## PE 16:0_20:3

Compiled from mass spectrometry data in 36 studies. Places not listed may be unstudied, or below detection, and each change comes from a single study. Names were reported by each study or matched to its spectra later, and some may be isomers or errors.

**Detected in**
liver (Mus musculus) [4 studies]
blood plasma (Homo sapiens) [3 studies]
blood plasma (Mus musculus) [3 studies]
A549 cells (Homo sapiens) [2 studies]
MDA-MB-231 cells (Homo sapiens) [2 studies]
Hep3B cells (Homo sapiens) [2 studies]
heart (Mus musculus) [2 studies]
basal ganglia (Mus musculus) [2 studies]
cerebellum (Mus musculus) [2 studies]
cerebral cortex (Mus musculus) [2 studies]
hippocampus (Mus musculus) [2 studies]
hypothalamus (Mus musculus) [2 studies]
medulla (Mus musculus) [2 studies]
midbrain (Mus musculus) [2 studies]
olfactory bulb (Mus musculus) [2 studies]
pons (Mus musculus) [2 studies]
thalamus (Mus musculus) [2 studies]
right ventricle (Ovis aries) [2 studies]
17CM98 cells (Canis lupus familiaris) [1 study]
Abram cells (Canis lupus familiaris) [1 study]
Angus cells (Canis lupus familiaris) [1 study]
Bliley cells (Canis lupus familiaris) [1 study]
C2 cells (Canis lupus familiaris) [1 study]
CML10C2 cells (Canis lupus familiaris) [1 study]
CML6M cells (Canis lupus familiaris) [1 study]
CMT12 cells (Canis lupus familiaris) [1 study]
CMT27 cells (Canis lupus familiaris) [1 study]
CTAC cells (Canis lupus familiaris) [1 study]
Cindy-HSA cells (Canis lupus familiaris) [1 study]
D17 cells (Canis lupus familiaris) [1 study]
DH82 cells (Canis lupus familiaris) [1 study]
Den-HSA cells (Canis lupus familiaris) [1 study]
Gracie cells (Canis lupus familiaris) [1 study]
HMPOS cells (Canis lupus familiaris) [1 study]
Jones cells (Canis lupus familiaris) [1 study]
Kinsey cells (Canis lupus familiaris) [1 study]
McKinley cells (Canis lupus familiaris) [1 study]
Moresco cells (Canis lupus familiaris) [1 study]
Nike cells (Canis lupus familiaris) [1 study]
OS24 cells (Canis lupus familiaris) [1 study]
OSA8 cells (Canis lupus familiaris) [1 study]
PARKS cells (Canis lupus familiaris) [1 study]
SB cells (Canis lupus familiaris) [1 study]
STSA-1 cells (Canis lupus familiaris) [1 study]
Tyler1 cells (Canis lupus familiaris) [1 study]
Tyler2 cells (Canis lupus familiaris) [1 study]
Yamane cells (Canis lupus familiaris) [1 study]
skeletal muscle (Danio rerio) [1 study]
tongue (Homo sapiens) [1 study]
A549 cells (Homo sapiens with Rickettsia parkeri) [1 study]
aortic valve (Homo sapiens) [1 study]
U2OS cells (Homo sapiens) [1 study]
MCF-7 cells (Homo sapiens) [1 study]
T-47D cells (Homo sapiens) [1 study]
PANC-1 cells (Homo sapiens) [1 study]
HT-1080 cells (Homo sapiens) [1 study]
liver (Macaca fascicularis) [1 study]
blood serum (Macaca fascicularis) [1 study]
hepatic portal vein serum (Macaca fascicularis) [1 study]
C2C12 cells (Mus musculus) [1 study]
adrenal gland (Mus musculus) [1 study]
feces (Mus musculus) [1 study]
testis (Mus musculus) [1 study]
bone marrow-derived macrophages (Mus musculus) [1 study]
embryonic fibroblasts (Mus musculus) [1 study]
KPC cells (Mus musculus) [1 study]
tumor allograft (Mus musculus) [1 study]
heart ventricle (Mus musculus) [1 study]
brain (Mus musculus) [1 study]
spleen (Myotis lucifugus) [1 study]
spleen (Myotis lucifugus with Pseudogymnoascus destructans) [1 study]
white adipose tissue (Myotis lucifugus) [1 study]

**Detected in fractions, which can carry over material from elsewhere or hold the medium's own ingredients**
kidney cortex, mitochondria (Rattus norvegicus) [1 study]

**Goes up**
Fads2 knockout vs wild type, in adrenal gland of 8-10 week old male C57BL/6J mice: 7x (n=3)
streptozotocin-induced diabetes (16 weeks) vs non-diabetic vehicle, in blood plasma of adult male FVB/NJ mice: 1.5x (n=6)
TLR2 ligand (48 h) vs untreated, in bone marrow-derived macrophages from male C57BL/6J mice: 3.6x (n=4)
TLR4 ligand (48 h) vs untreated, in bone marrow-derived macrophages from male C57BL/6J mice: 2.3x (n=4)
TLR7 ligand (48 h) vs untreated, in bone marrow-derived macrophages from male C57BL/6J mice: 3.9x (n=4)
TLR9 ligand (48 h) vs untreated, in bone marrow-derived macrophages from male C57BL/6J mice: 5x (n=4)
TLR9 ligand (48 h) vs no ligand, both preloaded with acetylated LDL, in bone marrow-derived macrophages from male C57BL/6J mice: quantified only in TLR9 + AcLDL (n=4)
TLR7 ligand (24 h) vs untreated, in bone marrow-derived macrophages differentiated in culture from C57BL/6J mice: 1.8x (n=4)
TLR9 ligand (24 h) vs untreated, in bone marrow-derived macrophages differentiated in culture from C57BL/6J mice: 1.7x (n=4)
TLR2 ligand (48 h) vs untreated, in bone marrow-derived macrophages differentiated in culture from C57BL/6J mice: 2.7x (n=4)
TLR4 ligand (48 h) vs untreated, in bone marrow-derived macrophages differentiated in culture from C57BL/6J mice: 1.9x (n=4); this study has 2 more such comparisons
TLR2 ligand (48 h) vs untreated, TRIF knockout, in bone marrow-derived macrophages from C57BL/6J mice: 1.8x (n=4)
TLR4 ligand (48 h) vs untreated, TRIF knockout, in bone marrow-derived macrophages from C57BL/6J mice: 2x (n=3)
TLR2 ligand (48 h) vs untreated, in bone marrow-derived macrophages from C57BL/6J mice: 2.4x (n=4)
TLR4 ligand (48 h) vs untreated, in bone marrow-derived macrophages from C57BL/6J mice: 3.1x (n=4)
TLR7 ligand (48 h) vs untreated, in bone marrow-derived macrophages from C57BL/6J mice: 2.6x (n=4)
TLR9 ligand (48 h) vs untreated, in bone marrow-derived macrophages from C57BL/6J mice: 2.2x (n=4)
TLR4 ligand (48 h) vs untreated, in MyD88 knockout, in bone marrow-derived macrophages from C57BL/6J mice: 2.4x (n=4)
interferon-beta vs untreated, in bone marrow-derived macrophages from C57BL/6J mice, wild-type: 1.7x (n=4)
TLR4 ligand vs untreated, in bone marrow-derived macrophages from C57BL/6J mice, wild-type: 2.8x (n=4)
TLR4 ligand plus interferon-gamma vs untreated, in bone marrow-derived macrophages from C57BL/6J mice, wild-type: 2.9x (n=4)
TLR4 ligand vs untreated, in IFNAR knockout cells, in bone marrow-derived macrophages from C57BL/6J mice, IFNAR knockout: 2.1x (n=4)
TLR4 ligand plus interferon-gamma vs untreated, in IFNAR knockout cells, in bone marrow-derived macrophages from C57BL/6J mice, IFNAR knockout: 2.6x (n=4)
giredestrant (14 days) vs DMSO, in human MCF-7 breast cancer cells: 1.6x (n=4)
palbociclib (200 nM, 7 days) vs DMSO, in human MCF-7 breast cancer cells: 1.8x (n=4)
giredestrant plus palbociclib (7 days) vs DMSO, in human MCF-7 breast cancer cells: 1.7x (n=4)
palbociclib (200 nM, 7 days) vs DMSO, in human T-47D breast cancer cells: 1.8x (n=4)
giredestrant plus palbociclib (7 days) vs DMSO, in human T-47D breast cancer cells: 2.6x (n=4)
Fads2 knockout vs wild type, in testis of 8-10 week old male C57BL/6J mice: 16x (n=3)

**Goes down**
alkylglycerol diet vs standard chow, in dilated cardiomyopathy, in blood plasma of 26-week-old female mice: 1.7x (n=7)
alkylglycerol diet vs standard chow, in non-transgenic mice, in blood plasma of 26-week-old female mice: 1.9x (n=11)
alkylglycerol diet vs standard chow, in dilated cardiomyopathy, in blood plasma of 26-week-old male mice: 2x (n=8)
high-fat high-sugar diet vs chow diet control, in peripheral blood serum of aged male cynomolgus macaques: 9.2x (n=3)
TLR3 ligand (24 h) vs untreated, in bone marrow-derived macrophages differentiated in culture from C57BL/6J mice: 1.8x (n=4)
high-fat high-sugar diet vs chow diet control, in liver of aged male cynomolgus macaques: 2.1x (n=3)
spontaneous type 2 diabetes vs healthy control, both on chow diet, in liver of aged male cynomolgus macaques: 2x (n=3)